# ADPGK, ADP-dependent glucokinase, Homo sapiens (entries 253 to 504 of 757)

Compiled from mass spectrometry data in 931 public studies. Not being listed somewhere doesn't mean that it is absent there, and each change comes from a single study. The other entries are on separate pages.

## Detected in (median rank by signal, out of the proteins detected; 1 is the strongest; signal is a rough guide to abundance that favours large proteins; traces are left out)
• cardiac fibroblasts — #1700 of 3200 (2 studies, 1200 to 2100)
• NCI-H292 cells — #1400 of 2000 (1 study)
• RS4;11 cells — #2300 of 5800 (1 study)
• myoblasts (Homo sapiens with Zika virus) — #1700 of 3300 (1 study)
• NCI-H1650 cells — #1700 of 3300 (1 study)
• Panc-1 cells — #2500 of 6600 (5 studies, 1700 to 3100)
• HMEC-1 cells — #1700 of 3300 (1 study)
• HFF-1 cells — #2100 of 4700 (4 studies, 1700 to 3600)
• Huh7 xenograft tumor (Homo sapiens with Mus musculus) — #2000 of 4400 (1 study)
• HT-29 cells — #2600 of 7500 (5 studies, 790 to 3700)
• placental villi — #1700 of 3200 (1 study)
• iPSC-derived cardioids — #2100 of 4600 (1 study)
• CD34+ hematopoietic stem/progenitor cells — #2600 of 7000 (1 study)
• A549 cells (Homo sapiens with Influenza B virus) — #2200 of 5300 (1 study)
• A549 cells (Homo sapiens with Severe acute respiratory syndrome coronavirus 2) — #1800 of 3600 (3 studies, 1500 to 3300)
• T24 cells — #2700 of 7700 (2 studies, 2600 to 2800)
• B cells — #1400 of 2000 (1 study)
• MDA-MB-231 cells — #2300 of 5600 (16 studies, middle half 2000 to 2900)
• SET-2 cells — #2400 of 5900 (1 study)
• umbilical vein endothelial cells — #2400 of 5900 (3 studies, 2000 to 2800)
• aortic endothelial cells — #2400 of 6100 (2 studies, 2400 to 2500)
• glioblastoma stem cells — #1500 of 2500 (1 study)
• fibroblasts — #2600 of 7000 (4 studies, 1200 to 4100)
• BLM cells — #2700 of 7700 (1 study)
• 22Rv1 cells — #2200 of 5100 (2 studies, 1800 to 2700)
• osteoblasts — #2600 of 7100 (1 study)
• glioblastoma cells — #2500 of 6400 (5 studies, 1800 to 4700)
• BT-20 cells — #2400 of 6000 (2 studies, 1700 to 3200)
• UPMD2 cells — #1800 of 3200 (1 study)
• patient-derived glioblastoma cells — #2000 of 4100 (1 study)
• OCI-AML3 cells — #2100 of 4300 (3 studies, 1600 to 3000)
• colorectal tumor — #2600 of 7000 (2 studies, 2500 to 2700)
• Ewing sarcoma cells — #2700 of 7300 (1 study)
• KG-1a cells — #2400 of 6000 (1 study)
• dermal lymphatic endothelial cells — #2100 of 4600 (1 study)
• NB1 cells — #2900 of 8300 (2 studies, 2400 to 3400)
• activated CD4+ T cells — #1900 of 3400 (1 study)
• iPSC-derived retinal pigment epithelium — #2800 of 7600 (1 study)
• 293T cells (Homo sapiens with Severe acute respiratory syndrome coronavirus 2) — #2800 of 7600 (1 study)
• HPNE cells — #2200 of 4900 (1 study)
• Huh7 cells (Homo sapiens with SARS coronavirus) — #2600 of 6500 (1 study)
• epithelial cells — #1700 of 2900 (1 study)
• HPAF-II cells — #2300 of 4900 (1 study)
• H1792 cells — #1700 of 2900 (1 study)
• TEX cells — #2700 of 6800 (1 study)
• intermediate monocytes — #2100 of 4100 (1 study)
• pericytes (Homo sapiens with Human immunodeficiency virus 1 with Severe acute respiratory syndrome coronavirus 2) — #2600 of 6500 (1 study)
• SeAx cells — #1900 of 3500 (1 study)
• DU145 cells — #2600 of 6200 (2 studies, 1500 to 3600)
• mobilized peripheral blood CD34+ cells — #3000 of 8300 (1 study)
• pericytes (Homo sapiens with Severe acute respiratory syndrome coronavirus 2) — #2600 of 6500 (1 study)
• T47D cells — #2400 of 5600 (1 study)
• QBI-293 cells — #2700 of 7000 (1 study)
• vertebra — #2500 of 5700 (1 study)
• NUGC-4 cells — #1600 of 2300 (1 study)
• cerebral cortex — #2600 of 6100 (2 studies, 2300 to 2900)
• BE(2)-C cells — #2800 of 7400 (1 study)
• T cells — #2100 of 4200 (4 studies, 2000 to 2300)
• bone marrow mesenchymal stem cells — #2400 of 5500 (2 studies, 2300 to 2600)
• JHOC-5 cells — #2700 of 6900 (2 studies, 2000 to 3500)
• bone marrow stromal stem cells — #2000 of 3700 (1 study)
• A-498 cells — #2400 of 5300 (2 studies, 1800 to 3000)
• trophectoderm-like cells — #3100 of 8600 (1 study)
• MRC-5 cells — #2300 of 4700 (2 studies, 2200 to 2400)
• H460 cells — #2300 of 4800 (2 studies, 1400 to 3200)
• LS180 cells — #3500 of 11000 (1 study)
• A549 cells (Homo sapiens with Simian adenovirus Y25 with Severe acute respiratory syndrome coronavirus 2) — #2700 of 6400 (1 study)
• glioma stem cells — #3100 of 8500 (2 studies, 3000 to 3200)
• H1975 cells — #1800 of 3000 (1 study)
• jejunal enterocytes — #2600 of 6200 (1 study)
• AMO-1 cells — #2400 of 5300 (1 study)
• U2OS cells — #2700 of 6400 (15 studies, middle half 1900 to 3000)
• Huh7 cells (Homo sapiens with MERS coronavirus) — #2800 of 6900 (1 study)
• MNT-1 cells — #2600 of 5800 (2 studies, 1800 to 3300)
• skin fibroblasts — #2200 of 4400 (7 studies, 1600 to 3200)
• HepAD38 cells — #2200 of 4400 (1 study)
• bone marrow mesenchymal stromal cells — #2400 of 4800 (2 studies, 2200 to 2500)
• NLF cells — #2000 of 3600 (1 study)
• OKF6/TERT1 cells — #2200 of 4100 (1 study)
• HepG2 cells — #2700 of 6200 (19 studies, middle half 2300 to 2800)
• NT2-D1 cells — #2400 of 4800 (1 study)
• ECRF24 cells — #2000 of 3300 (1 study)
• DLD-1 cells — #2600 of 5600 (6 studies, 2300 to 3400)
• prostate cancer cells — #3100 of 8400 (2 studies, 1700 to 4600)
• Ramos cells — #2800 of 6700 (2 studies, 2300 to 3300)
• H1944 cells — #1800 of 2700 (1 study)
• SUM159PT cells — #2600 of 5600 (5 studies, 1600 to 4900)
• Caki-1 cells — #2000 of 3400 (1 study)
• epithelium overlying fibroblastic foci — #1700 of 2500 (1 study)
• A549-hACE2 cells (Homo sapiens with Severe acute respiratory syndrome coronavirus 2) — #2800 of 6700 (1 study)
• U1 cells (Homo sapiens with Human immunodeficiency virus 1) — #2800 of 6400 (1 study)
• IMR-32 cells — #1900 of 3200 (1 study)
• SW480 cells — #3000 of 7400 (6 studies, 2100 to 4000)
• AsPC-1 cells — #2800 of 6700 (1 study)
• H441 cells — #3000 of 7600 (3 studies, 1200 to 4400)
• A549-hACE2 cells — #2800 of 6700 (1 study)
• diffuse intrinsic pontine glioma cells — #1800 of 2600 (1 study)
• SW480 and SW620 cells — #2100 of 3700 (1 study)
• UT-7 cells — #2700 of 5900 (1 study)
• LM3 cells — #2500 of 5300 (1 study)
• MCF-7 cells — #2400 of 4700 (21 studies, middle half 1800 to 2800)
• ARPE-19 cells — #2800 of 6600 (2 studies, 2600 to 3000)
• hepatocytes — #2400 of 4800 (4 studies, 1600 to 2900)
• cardiac microtissue — #2000 of 3300 (1 study)
• A549 cells (Homo sapiens with Influenza A virus) — #2900 of 7100 (4 studies, 1900 to 3000)
• mesenchymal stem cells — #2400 of 4800 (4 studies, 1300 to 3800)
• WM239A cells — #3000 of 7200 (1 study)
• JeKo-1 cells — #2600 of 5500 (1 study)
• retinal pigment epithelium — #3000 of 7100 (1 study)
• HLE-B3 cells — #2400 of 4600 (1 study)
• neural progenitor cells — #3000 of 7500 (2 studies, 2300 to 3800)
• HEK293T cells — #2800 of 6300 (28 studies, middle half 2200 to 3400)
• naive T cells — #2600 of 5400 (1 study)
• hepatic progenitor cells — #2000 of 3400 (1 study)
• ERα-CALUX cells — #2400 of 4700 (1 study)
• SaOS-2 cells — #2900 of 7000 (1 study)
• hepatocyte spheroids — #2100 of 3700 (1 study)
• brain microvascular endothelial cells — #2500 of 5100 (4 studies, 2300 to 4000)
• small airway — #1800 of 2600 (1 study)
• tonsil — #2500 of 5000 (1 study)
• pluripotent stem cell-derived neurons — #2300 of 4100 (1 study)
• giant cell tumor of bone cells — #3000 of 7000 (1 study)
• keratinocytes — #2300 of 4200 (5 studies, 1900 to 3200)
• occipital artery — #2300 of 4200 (1 study)
• CD3+ T cells — #2000 of 3100 (1 study)
• A673 cells — #2700 of 5900 (2 studies, 2300 to 3100)
• A549-ACE2 cells — #2700 of 5700 (3 studies, 1600 to 3400)
• patient-derived tumoroids — #2900 of 6600 (1 study)
• adrenal gland — #2500 of 4900 (2 studies, 2000 to 3000)
• Caco-2 cells (Homo sapiens with Severe acute respiratory syndrome coronavirus 2) — #2600 of 5200 (3 studies, 2400 to 3500)
• A549-ACE2 cells (Homo sapiens with Severe acute respiratory syndrome coronavirus 2) — #2700 of 5700 (3 studies, 1500 to 3300)
• Huh1 cells — #2700 of 5900 (2 studies, 2400 to 3100)
• UPMM3 cells — #2000 of 3200 (1 study)
• choroid plexus organoids — #2800 of 6300 (1 study)
• T-REx-293 cells — #3000 of 7100 (2 studies, 2100 to 3900)
• 1321N1 cells — #3700 of 11000 (1 study)
• HSC-6 cells — #2000 of 3200 (1 study)
• Hep3B2.1-7 cells — #2900 of 6600 (1 study)
• regulatory T cells — #2000 of 3100 (1 study)
• craniopharyngioma — #2200 of 3600 (1 study)
• kidney tubular epithelial cells — #3400 of 9200 (1 study)
• ES-2 cells — #2500 of 4800 (1 study)
• hepatocyte-like cells — #2100 of 3300 (1 study)
• DAOY cells — #2800 of 5900 (2 studies, 1400 to 4100)
• RKO cells — #3000 of 7000 (5 studies, 2100 to 3800)
• MM.1S cells — #2700 of 5600 (8 studies, middle half 1700 to 3300)
• SK-N-BE(2) cells — #2900 of 6600 (2 studies, 2300 to 3500)
• skin tumor — #2900 of 6500 (1 study)
• HEK293 cells — #3000 of 6800 (36 studies, middle half 2100 to 3500)
• vertebra bone marrow — #2700 of 5400 (1 study)
• HFFF-TERT fibroblasts (Homo sapiens with human cytomegalovirus) — #3100 of 7300 (1 study)
• BT-474 cells — #3200 of 7700 (2 studies, 2500 to 3800)
• ACHN cells — #2100 of 3400 (1 study)
• SK-HEP-1 cells — #2200 of 3600 (1 study)
• brainstem organoids — #2000 of 3000 (1 study)
• meibomian gland carcinoma cells — #2200 of 3800 (1 study)
• intestinal epithelial cell monolayers — #2700 of 5500 (1 study)
• skin mast cells — #2000 of 2900 (1 study)
• LX-2 cells — #3100 of 7300 (2 studies, 3100 to 3200)
• RCC4 cells — #2900 of 6300 (1 study)
• RC-K8 cells — #3200 of 7800 (1 study)
• N/TERT keratinocytes — #2500 of 4700 (1 study)
• sperm — #2600 of 5000 (4 studies, 2200 to 3400)
• HEL92.1.7 cells — #2800 of 5800 (1 study)
• A375 cells — #2900 of 6000 (13 studies, middle half 2500 to 3200)
• Caco-2 cells — #2700 of 5200 (3 studies, 2600 to 2800)
• intracellular in epithelial cells (Pseudomonas aeruginosa with Homo sapiens) — #2400 of 4200 (1 study)
• LN-229 cells — #2000 of 2900 (1 study)
• head and neck squamous cell carcinoma tumor — #3600 of 9200 (1 study)
• exocrine pancreas — #3100 of 6700 (1 study)
• SNU-C5 cells (Homo sapiens with Escherichia coli) — #3600 of 9100 (1 study)
• induced pluripotent stem cells — #3300 of 7700 (12 studies, middle half 2600 to 3900)
• HaCaT cells (Homo sapiens with Human alphaherpesvirus 1) — #2800 of 5800 (1 study)
• GSC456 glioblastoma stem cells — #3100 of 7000 (1 study)
• osteosarcoma cells — #3100 of 7100 (1 study)
• liver — #2600 of 5000 (12 studies, middle half 2100 to 3000)
• Caki-2 cells — #2100 of 3300 (1 study)
• Jurkat cells — #3200 of 7500 (9 studies, middle half 2500 to 3700)
• KM12C cells — #3100 of 6800 (1 study)
• HEL cells — #2800 of 5500 (1 study)
• RPE1 cells — #2700 of 5100 (2 studies, 1800 to 3500)
• conventional CD4+ T cells — #2100 of 3000 (1 study)
• ileum — #2200 of 3500 (1 study)
• iPSC-derived dopaminergic neurons — #3500 of 8800 (1 study)
• Burkitt lymphoma tumor — #2600 of 4900 (1 study)
• imBMEP-A cells — #2200 of 3500 (1 study)
• aortic valve — #2300 of 3800 (1 study)
• SK-BR-3 cells — #2800 of 5600 (1 study)
• NBL-S cells — #2400 of 3900 (1 study)
• adipose tissue mast cells — #2100 of 3000 (1 study)
• H1299 cells — #3200 of 7300 (3 studies, 2700 to 5300)
• hTERT RPE-1 cells — #3200 of 7100 (3 studies, 2100 to 3800)
• blood — #2200 of 3400 (1 study)
• hESC-derived organoids — #3200 of 7200 (1 study)
• Flp-In T-REx 293 cells — #3500 of 8300 (1 study)
• GP2d cells — #3000 of 6200 (1 study)
• bone marrow mesenchymal progenitor cells — #2200 of 3500 (1 study)
• HUVEC-CS cells — #2900 of 5900 (1 study)
• BJ-5ta cells — #3100 of 6400 (1 study)
• KMS-34 cells — #2600 of 4700 (1 study)
• gastric cancer cell lines — #3300 of 7500 (1 study)
• NCI-H2030 cells — #2900 of 5600 (2 studies)
• AC16 cells — #3100 of 6500 (2 studies, 2600 to 3600)
• rectal cancer — #2400 of 4000 (1 study)
• platelets — #2400 of 3800 (2 studies, 1900 to 2800)
• SK-N-SH cells — #2200 of 3300 (1 study)
• SK-N-SH cells (Homo sapiens with Japanese encephalitis virus) — #2200 of 3200 (1 study)
• iPSC-derived neurons — #3400 of 7500 (4 studies, 2600 to 3900)
• metastatic pancreatic ductal adenocarcinoma tumor — #3300 of 7000 (1 study)
• iPSC-derived cardiomyocytes — #3200 of 6500 (3 studies, 2100 to 3700)
• jejunal mucosa — #3100 of 6400 (1 study)
• cancer cell lines — #3300 of 6900 (2 studies, 3200 to 3300)
• KURAMOCHI cells — #2800 of 5100 (1 study)
• induced neurons — #3400 of 7600 (3 studies, 2100 to 3900)
• colon mucosa — #2700 of 4600 (2 studies, 2400 to 2900)
• KGN cells — #2500 of 4100 (3 studies, 2100 to 2700)
• SK-N-SH cells (Homo sapiens with West Nile virus) — #2200 of 3200 (1 study)
• MDA-MB-468 cells — #3600 of 8200 (2 studies, 2500 to 4600)
• C3A cells — #2300 of 3400 (1 study)
• gingival fibroblasts (Homo sapiens with Human alphaherpesvirus 1) — #2900 of 5200 (1 study)
• SH-SY5Y cells — #3500 of 7500 (11 studies, middle half 3200 to 3600)
• HEK293A cells — #2700 of 4400 (1 study)
• HT-1080 cells — #2900 of 5000 (5 studies, 1800 to 2900)
• CD4+CCR6+ T cells — #2800 of 5000 (1 study)
• skull — #2900 of 5100 (1 study)
• SK-MEL-239 cells — #2800 of 4700 (1 study)
• PC-3 cells — #3400 of 7200 (6 studies, 2100 to 4600)
• MUTZ-3 cells — #2600 of 4200 (1 study)
• LS174T cells — #3100 of 6000 (1 study)
• EGI-1 cells — #3100 of 5800 (1 study)
• SNU-C5 cells — #3600 of 8000 (1 study)
• MKL-1 cells (Homo sapiens with Merkel cell polyomavirus) — #2600 of 3900 (1 study)
• mesangial cells — #3400 of 6800 (1 study)
• foreskin fibroblasts — #2900 of 5100 (2 studies, 1500 to 4400)
• HFFF2 cells (Homo sapiens with Human betaherpesvirus 5) — #3400 of 6800 (1 study)
• exocrine pancreas parenchyma — #3200 of 5900 (1 study)
• kidney — #2600 of 3900 (3 studies, 1300 to 4100)
• breast tumor — #3100 of 5700 (2 studies, 2800 to 3500)
• HCC1937 cells — #2600 of 4100 (1 study)
• RPTEC/TERT1 cells — #2600 of 4000 (1 study)
• kidney organoids — #2700 of 4200 (1 study)
• SNU-387 cells — #3300 of 6300 (2 studies, 2400 to 4200)
• midbrain organoids — #3300 of 6300 (1 study)
• Panc 10.05 cells — #3100 of 5500 (1 study)
• LM2 cells — #3600 of 7400 (1 study)
• iPSC-derived neural cells — #3800 of 8300 (1 study)
• pluripotent stem cells — #3100 of 5600 (1 study)
• K562 cells — #3500 of 7000 (11 studies, middle half 3300 to 3900)
• NCI-H660 cells — #4100 of 9500 (1 study)
• SW1990 cells — #3500 of 7000 (1 study)
• SNU-423 cells — #3400 of 6600 (1 study)
• skull bone marrow — #2800 of 4300 (1 study)